## Homo sapiens HYAL2, Hyaluronidase-2 [Q12891]

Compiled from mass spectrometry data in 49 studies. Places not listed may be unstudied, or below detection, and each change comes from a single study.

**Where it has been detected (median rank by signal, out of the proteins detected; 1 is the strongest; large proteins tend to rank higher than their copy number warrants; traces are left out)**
iPSC-derived endothelial cells: rank 1800 of 6700 (1 study)
EA.hy926 cells: rank 2000 of 7900 (2 studies, 1900 to 2100)
endothelial colony forming cells: rank 2200 of 8300 (1 study)
blood outgrowth endothelial cells: rank 2200 of 8300 (1 study)
lung endothelial cells: rank 2200 of 8500 (1 study)
kidney endothelial cells: rank 2300 of 8500 (1 study)
coronary artery endothelial cells: rank 1500 of 3100 (3 studies, 970 to 3300)
cardiac endothelial cells: rank 2500 of 8400 (1 study)
brain microvascular endothelial cells: rank 2400 of 6500 (2 studies, 1700 to 3000)
aortic endothelial cells: rank 2300 of 6100 (2 studies, 1900 to 2700)
brain endothelial cells: rank 2700 of 8500 (1 study)
liver endothelial cells: rank 2900 of 8400 (1 study)
internal thoracic artery endothelial cells: rank 1700 of 3000 (1 study)
endothelial cells: rank 2100 of 4300 (1 study)
umbilical vein endothelial cells: rank 2700 of 5900 (3 studies, 1700 to 3400)
liver sinusoidal endothelial cells: rank 3200 of 6800 (1 study)
HUVEC: rank 3300 of 7500 (4 studies, 1000 to 5400)
lung microvascular endothelial cells: rank 2700 of 4600 (1 study)
HCT116 cells: rank 3900 of 8700 (3 studies, 2900 to 7300)
dermal lymphatic endothelial cells: rank 3100 of 4600 (1 study)
H4 cells: rank 3300 of 5100 (1 study)
organotypic epidermis: rank 3800 of 6700 (1 study)
BT-549 cells: rank 4100 of 7500 (1 study)
cultured adipocytes: rank 3900 of 6000 (1 study)
U2OS cells: rank 5000 of 8700 (1 study)
induced pluripotent stem cells: rank 4200 of 6200 (1 study)
SaOS-2 cells: rank 4900 of 7000 (1 study)
lentoid bodies: rank 5700 of 8700 (1 study)
LS180 cells: rank 7200 of 11000 (1 study)
MDA-MB-468 cells: rank 7500 of 11000 (1 study)

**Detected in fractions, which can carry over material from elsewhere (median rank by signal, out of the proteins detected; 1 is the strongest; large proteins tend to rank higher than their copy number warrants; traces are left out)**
neuroblastoma xenograft, plasma membrane: rank 1300 of 4400 (1 study)
NB-EBC1 cells, plasma membrane: rank 1400 of 5000 (1 study)

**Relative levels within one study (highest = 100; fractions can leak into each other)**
HBMEC/ciB cells plasma membrane 100, HBMEC/ciB cells crude membranes 55, hCMEC/D3 cells plasma membrane 8, hCMEC/D3 cells crude membranes 6
TOM-1 cells cell surface 100, RS4;11 cells cell surface 21
HUVEC 100, iPSC-derived endothelial cells 34

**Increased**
gefitinib-resistant HCC827/GR vs parental HCC827 [human HCC827 lung adenocarcinoma cells]: 2.5x (n=3)
day 60 vs day 5 of maturation, cTnC D65A mutant [human iPSC-derived cardiomyocytes]: 4.5x (n=3)
day 7 of neuronal differentiation vs undifferentiated iPSCs [human KOLF2.1J iPSCs differentiated into neurons in culture]: 2.8x (n=5)
day 14 of neuronal differentiation vs undifferentiated iPSCs [human KOLF2.1J iPSCs differentiated into neurons in culture]: 2.3x (n=5)
day 21 of neuronal differentiation vs undifferentiated iPSCs [human KOLF2.1J iPSCs differentiated into neurons in culture]: 1.9x (n=5)
500 nM brequinar (7 days) vs DMSO [human PaTu-8902 pancreatic cancer cells]: 1.5x (n=3)
5 uM brequinar (24 h) vs DMSO [human PaTu-8988T pancreatic cancer cells]: 1.8x (n=3)
differentiation for 10 days vs undifferentiated, wild type [human SH-SY5Y neuroblastoma cells]: 1.7x (n=3)
temozolomide for 10 days vs untreated [human U251 glioblastoma cells under continuous temozolomide treatment]: 1.5x (n=5)
temozolomide for 13 days vs untreated [human U251 glioblastoma cells under continuous temozolomide treatment]: 1.6x (n=5)
temozolomide for 21 days vs untreated [human U251 glioblastoma cells under continuous temozolomide treatment]: 2.1x (n=5)
1 mM glyoxal (48 h) vs untreated [primary human umbilical vein endothelial cells (HUVEC)]: 1.6x (n=4)
laminar shear stress vs static [human umbilical vein endothelial cells (HUVEC) cultured under flow or static conditions]: 3x (n=4)
laminar vs oscillatory shear stress [human umbilical vein endothelial cells (HUVEC) cultured under flow or static conditions]: 2.5x (n=4)

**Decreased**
non-peripartum cardiomyopathy vs healthy donors [left ventricular myocardium of adult women]: 1.6x (n=4)
induced hepatocytes vs iPSCs, both control [induced hepatocytes differentiated from human iPSCs in culture vs human induced pluripotent stem cells]: quantified only in iPSC control (n=5)
day 7 of neuronal induction vs undifferentiated iPSCs [human iPSC-derived cells carrying doxycycline-inducible NGN2, cultured feeder-free]: 2.1x (n=3)
iPSC 201B7 vs parental dermal fibroblasts [human induced pluripotent stem cells 201B7 vs human dermal fibroblasts HDF1388 in culture]: 1.7x (n=3)
TGF-β1 vs untreated [human LX-2 hepatic stellate cell line lysates]: 1.9x (n=6)
tamoxifen-resistant (TAMR) vs parental, both serum-starved and unstimulated [human MCF7 breast cancer cells]: 1.7x (n=3)
tamoxifen-resistant (TAMR) cells with 4-hydroxytamoxifen vs parental cells in normal medium [human MCF7 breast cancer cells]: 2.2x (n=3)
long-term estrogen deprivation vs parental regular medium [human MCF7 breast cancer cells]: 2.9x (n=3)

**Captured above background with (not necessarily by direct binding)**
anti-PD-L1 proximity biotinylation pull-down vs IgG1 isotype control [streptavidin pull-downs of surface proximity-biotinylated proteins from human BLM melanoma cells]: 4.2x (n=3)
endocytosed biotinylated capture vs control capture, hypoxia [streptavidin pull-downs from patient-derived glioblastoma culture U3047MG]: quantified only in Endocytosed hypoxia (n=3)

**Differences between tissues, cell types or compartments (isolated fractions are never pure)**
plasma membrane vs crude membrane in HBMEC/ciB cells [Homo sapiens HBMEC/ciB cells]: 1.6x higher (n=3)
HBMEC/ciB vs hCMEC/D3 plasma membrane [Homo sapiens plasma membrane]: 11x higher (n=3)
immortalized HCMEC/D3 cells vs primary HBMVEC [Homo sapiens]: 7.6x lower (n=3)

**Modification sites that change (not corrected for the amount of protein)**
S359 phosphorylation (Q12891): DYRK1B-SFB overexpression (doxycycline, 36 h) vs DYRK1B control line [human RPE1 epithelial cells]: 1.6x higher (n=2)